## med23 – Mediator of RNA polymerase II transcription subunit 23 in Xenopus laevis

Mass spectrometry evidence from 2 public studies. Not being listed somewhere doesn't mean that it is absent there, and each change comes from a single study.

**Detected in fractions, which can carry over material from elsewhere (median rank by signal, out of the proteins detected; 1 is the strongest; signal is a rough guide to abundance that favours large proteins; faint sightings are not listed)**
* egg extract, chromatin | rank 260 of 1200 (1 study)

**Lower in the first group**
* Polk depletion vs mock depletion, on UV-C treated sperm chromatin [chromatin-bound proteins from sperm chromatin incubated in Xenopus laevis egg extract]: 3.1-fold (n=4)

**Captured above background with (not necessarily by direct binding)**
* SCAI-N antibody pull-down vs control IgG [antibody pull-downs from Xenopus laevis egg extract]: 5.8-fold (n=4)
* SCAI-C antibody pull-down vs control IgG [antibody pull-downs from Xenopus laevis egg extract]: 78-fold (n=4)